Title: CELE_ZK792.5 – Nucleolar protein 9, Caenorhabditis elegans [Q23591]

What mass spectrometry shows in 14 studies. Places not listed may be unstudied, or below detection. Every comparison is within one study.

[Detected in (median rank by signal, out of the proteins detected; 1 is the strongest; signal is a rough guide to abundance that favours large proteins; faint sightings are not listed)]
- gonad [rank 680 of 2500 (1 study)]
- young adult [rank 1800 of 5200 (2 studies, 1100 to 2400)]
- whole animal [rank 2000 of 5000 (3 studies, 1600 to 2900)]
- whole body [rank 2500 of 5100 (3 studies, 2100 to 2800)]
- larva [rank 2100 of 3300 (1 study)]
- whole organism [rank 2900 of 4800 (4 studies, 1700 to 3300)]

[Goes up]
- whole adult Caenorhabditis elegans worms fed E. coli HT115; ncl-1 RNAi vs control RNAi at adult day 2: 1.6-fold (n=5)
- whole adult Caenorhabditis elegans worms fed E. coli HT115; ncl-1 RNAi vs control RNAi at adult day 6: 2.1-fold (n=5)
- whole adult Caenorhabditis elegans worms fed E. coli HT115; ncl-1 RNAi vs control RNAi at adult day 12: 2.9-fold (n=5)

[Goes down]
- whole adult Caenorhabditis elegans worms fed E. coli HT115; adult day 12 vs adult day 2, both control RNAi: 1.8-fold (n=5)

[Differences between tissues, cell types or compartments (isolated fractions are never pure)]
- Caenorhabditis elegans; gonad vs intestine, single-worm tissue: quantified only in gonad, 1 worm (n=6)
- Caenorhabditis elegans; gonad vs intestine, tissue pooled from five worms: 12-fold higher (n=4)
- Caenorhabditis elegans; gonad vs intestine: 24-fold higher (n=3)